# Ribosomal RNA large subunit methyltransferase M (rlmM), Escherichia coli

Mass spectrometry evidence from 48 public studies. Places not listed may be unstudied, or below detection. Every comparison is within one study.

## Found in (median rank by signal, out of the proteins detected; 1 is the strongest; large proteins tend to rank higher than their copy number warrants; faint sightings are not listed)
• cultured cells (Escherichia coli with Escherichia virus T7) | #610 of 2700 (1 study)
• adhered cells | #720 of 1000 (1 study)
• cultured cells | #1000 of 1900 (43 studies, middle half 820 to 1100)
• cultured cells (Escherichia coli with Piromyces finnis) | #940 of 1600 (1 study)
• cultured cells (Escherichia coli with Escherichia phage hildybeyeler) | #1200 of 2400 (1 study)
• biofilm | #1400 of 2400 (1 study)

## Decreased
• Escherichia coli K-12 MG1655 cultures; 5x rnpA49 amplification vs rnpA49 parent, both at 40 C: 1.3-fold (n=2)
• Escherichia coli BW25113 cells grown anaerobically in LB with nitrate; tusA deletion vs wild type: 4.7-fold (n=3)
• Escherichia coli BW25113 cells grown anaerobically in LB with nitrate; mnmA deletion vs wild type: 4.1-fold (n=3)